## Enhancer of filamentation 1 (Nedd9), Mus musculus

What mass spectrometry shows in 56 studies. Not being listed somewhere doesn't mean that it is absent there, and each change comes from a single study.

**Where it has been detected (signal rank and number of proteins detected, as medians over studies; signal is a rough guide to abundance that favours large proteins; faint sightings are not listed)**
blood myeloid cells | no. 1500 of 6000 (1 study)
B cells | no. 1700 of 6800 (2 studies, 1400 to 2100)
spleen B cells | no. 1900 of 5900 (2 studies, 1800 to 2000)
activated B cells | no. 2300 of 7800 (2 studies, 1400 to 3100)
bone marrow neutrophils | no. 1900 of 3800 (2 studies, 1700 to 2000)
blood basophils | no. 2000 of 3700 (1 study)
marginal zone B cells | no. 2400 of 4900 (1 study)
splenic marginal zone B cells | no. 2400 of 4900 (1 study)
natural killer cells | no. 2300 of 4600 (1 study)
lung neutrophils | no. 2500 of 4200 (1 study)
mast cells | no. 3100 of 6600 (1 study)
cytotoxic T cells | no. 3200 of 6600 (5 studies, 2300 to 4500)
naive CD4+ T cells | no. 2700 of 4500 (1 study)
peritoneal exudate cells | no. 2800 of 4700 (1 study)
bone marrow pro/pre-B cells | no. 2700 of 4200 (1 study)
Th17 cells | no. 3300 of 6000 (1 study)
T-cell blasts | no. 2900 of 4100 (1 study)
glomeruli | no. 4400 of 9700 (1 study)
CD8+ T cells | no. 3900 of 7100 (7 studies, 2700 to 4900)
CD4+ T cells | no. 4000 of 7200 (4 studies, 3300 to 4900)
subcutaneous adipose tissue | no. 4500 of 8700 (1 study)
spleen | no. 4700 of 8300 (5 studies, 3000 to 6300)
visceral adipose tissue | no. 4800 of 8700 (1 study)
forearm bone | no. 4100 of 6400 (1 study)
γδT17 cells | no. 4100 of 6100 (1 study)
colon epithelial cells | no. 4700 of 7700 (1 study)
spinal cord macrophages | no. 4900 of 8400 (1 study)
T cells | no. 4600 of 7400 (1 study)
lymph node T cells | no. 4500 of 7000 (1 study)
Th2 cells | no. 4500 of 7100 (1 study)
peritoneal macrophages | no. 4500 of 6800 (1 study)
lung | no. 5600 of 9100 (3 studies, 5100 to 6300)
brown adipose tissue | no. 5500 of 7900 (1 study)

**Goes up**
FOXK1 overexpression vs empty vector, both activated with CD3/CD28 for 24 h — primary CD4+ T cells from mice transduced with a Foxk1 vector vs primary CD4+ T cells from mice transduced with an empty vector — 1.6-fold (n=4)
FOXK1 overexpression vs empty vector, both activated with CD3/CD28 for 48 h — primary CD4+ T cells from mice transduced with a Foxk1 vector vs primary CD4+ T cells from mice transduced with an empty vector — 2.3-fold (n=4)
Dot1l knockout vs wild type — mouse CD8 T cells activated and expanded in culture for 8 days — 1.6-fold (n=4)
day 4 neutrophils vs day 0 progenitors, control cells — neutrophils differentiated from mouse Hoxb8 cells for 4 days vs mouse Hoxb8 cell-derived progenitors, before differentiation — quantified only in d4 control (n=3)
4 weeks vs 1 week of age — spleen of C57BL/6J mice — 2.7-fold (n=10)

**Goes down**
anti-IgM + anti-CD40 (40 h) vs naive — B cells purified from lymph nodes of adult C57BL/6 mice — 1.6-fold (n=3)
Candida albicans infection (5 days) vs PBS injection — flow-sorted bone marrow neutrophils of adult mice — 2-fold (n=3)
wild-type C. rodentium-attached cells (6 dpi) vs uninfected — EpCAM+ colonic epithelial cells sorted from distal colon of C57BL/6 mice — 4.2-fold (n=3)
CRM12 C. rodentium-attached cells (6 dpi) vs uninfected — EpCAM+ colonic epithelial cells sorted from distal colon of C57BL/6 mice — 3.3-fold (n=3)
CpG vs mock — MutuDC dendritic cell line from mouse — 3.7-fold (n=3)
bafilomycin A1 vs mock — MutuDC dendritic cell line from mouse — 2.1-fold (n=3)

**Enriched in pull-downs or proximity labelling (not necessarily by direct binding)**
Homer1 intrabody-TurboID vs control TurboID — biotinylated proteins captured from hippocampal CA1 pyramidal neurons of mice — quantified only in Homer1-TurboID (n=4)

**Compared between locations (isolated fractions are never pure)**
TIS vs parental cell lysate — Mus musculus T-cell blasts — quantified only in CD8 TIS (n=3)

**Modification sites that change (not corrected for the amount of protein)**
Y165 phosphotyrosine (O35177): Fgfr2 lacking exon 18 vs full-length Fgfr2 — mouse NMuMG mammary epithelial cells stably expressing the indicated construct — 3.3-fold lower (n=3)
Y316 phosphotyrosine (O35177): Fgfr2 lacking exon 18 vs full-length Fgfr2 — mouse NMuMG mammary epithelial cells stably expressing the indicated construct — 3.1-fold lower (n=3)
Y91 phosphotyrosine (O35177): Fgfr2 lacking exon 18 vs full-length Fgfr2 — mouse NMuMG mammary epithelial cells stably expressing the indicated construct — 2.9-fold lower (n=3)